**Metabolites of saponin-isolated Plasmodium falciparum Cam3.II blood-stage parasites (K13 wild-type and C580Y lines)**

Malaria parasites of the Cam3.II line, either carrying wild-type k13 or the artemisinin-resistance mutation C580Y, were grown in human red blood cells. The parasites were freed from their host cells with saponin and their small molecules extracted in cold methanol for targeted LC-MS. Material from dihydroartemisinin (DHA)-treated, vehicle-treated and untreated cultures of both lines is pooled here. DHA is the active form of artemisinin drugs, and K13 mutations are the main cause of artemisinin resistance in Southeast Asia.

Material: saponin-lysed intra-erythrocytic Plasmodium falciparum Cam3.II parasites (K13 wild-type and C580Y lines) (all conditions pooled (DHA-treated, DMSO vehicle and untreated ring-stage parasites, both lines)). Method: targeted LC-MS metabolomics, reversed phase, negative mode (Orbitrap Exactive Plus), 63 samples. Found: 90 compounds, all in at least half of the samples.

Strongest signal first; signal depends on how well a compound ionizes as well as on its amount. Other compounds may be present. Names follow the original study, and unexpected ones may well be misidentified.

| Compound | Found in |
| --- | --- |
| Leucine or Isoleucine | 54/63 |
| Citric acid or Isocitric acid | 50/63 |
| Pyroglutamic acid | 51/63 |
| Inositol | 63/63 |
| Glutathione disulfide | 63/63 |
| Fructose 1,6-bisphosphate | 51/63 |
| Methionine | 63/63 |
| Valine | 63/63 |
| Tyrosine | 63/63 |
| Phenylalanine | 51/63 |
| Glutamine | 63/63 |
| 3-Phosphoglyceric acid | 45/63 |
| Citramalic acid | 63/63 |
| Malic acid | 51/63 |
| Hypoxanthine | 57/63 |
| dGDP | 42/63 |
| IMP | 51/63 |
| Aspartic acid | 45/63 |
| UDP-glucose | 63/63 |
| Pyridoxine | 39/63 |
| Lactic acid | 44/63 |
| Phosphoenolpyruvic acid | 51/63 |
| Pantothenic acid | 50/63 |
| N-Carbamoylaspartic acid | 63/63 |
| Arginine | 63/63 |
| Proline | 63/63 |
| Citraconic acid | 63/63 |
| 2-Oxoglutaric acid | 63/63 |
| Aconitic acid | 63/63 |
| Tryptophan | 63/63 |
| 6-Phosphogluconic acid | 63/63 |
| Histidine | 63/63 |
| Threonine | 63/63 |
| UDP-N-acetylglucosamine | 63/63 |
| 4-Pyridoxic acid | 51/63 |
| Pyruvic acid | 51/63 |
| NADP+ | 51/63 |
| Asparagine | 63/63 |
| Pro-Asp | 63/63 |
| Xylose or Ribose | 63/63 |
| Hydroxyproline | 63/63 |
| Serine | 63/63 |
| Pro-Glu | 62/63 |
| 2-Dehydrogluconic acid | 39/63 |
| 4-Phosphopantothenic acid | 57/63 |
| Fumaric acid | 45/63 |
| Sedoheptulose bisphosphate | 51/63 |
| Leu-Asp | 63/63 |
| N-Acetylaspartic acid | 63/63 |
| Pyrophosphate | 47/63 |
| UDP-glucuronic acid | 51/63 |
| Biotin | 51/63 |
| Folic acid | 63/63 |
| IDP | 51/63 |
| GDP | 45/63 |
| ADP-glucose | 51/63 |
| Pro-Glu-Glu | 63/63 |
| Phenylpyruvic acid | 63/63 |
| N-Acetylglutamic acid | 51/63 |
| Acetyl-CoA | 42/63 |
| Ornithine | 45/63 |
| 4-Hydroxyphenyllactic acid | 62/63 |
| 2-Oxo-4-methylthiobutanoic acid | 45/63 |
| Taurine | 55/63 |
| N-Acetylornithine | 63/63 |
| UDP | 51/63 |
| NAD+ | 45/63 |
| FAD | 51/63 |
| Dihydroorotic acid | 45/63 |
| Pipecolic acid | 42/63 |
| CAR 2:0 | 42/63 |
| Octulose bisphosphate | 45/63 |
| Indole | 51/63 |
| CDP | 45/63 |
| Orotic acid | 45/63 |
| Sedoheptulose 1-phosphate or Sedoheptulose 7-phosphate | 38/63 |
| Phenyllactic acid | 42/63 |
| Guanine | 63/63 |
| Acetyllysine | 51/63 |
| Guanidoacetic acid | 51/63 |
| Kynurenic acid | 63/63 |
| Acetylphosphate | 42/63 |
| XMP | 56/63 |
| Xanthine | 45/63 |
| cAMP | 39/63 |
| N-Acetylglutamine | 51/63 |
| Riboflavin | 45/63 |
| Pro-Val-Asn-Phe | 56/63 |
| Uridine | 39/63 |
| Glucosamine | 40/63 |

Branched-chain and aromatic amino acids, glutathione disulfide and glycolytic intermediates such as fructose 1,6-bisphosphate and 3-phosphoglycerate rank high, fitting a parasite that digests host hemoglobin and relies on glycolysis. Hypoxanthine, a medium supplement that the parasite salvages for purines, is prominent, along with IMP and guanine nucleotides. Saponin-isolated parasites still carry some red-cell material, so part of the signal may come from the host erythrocyte.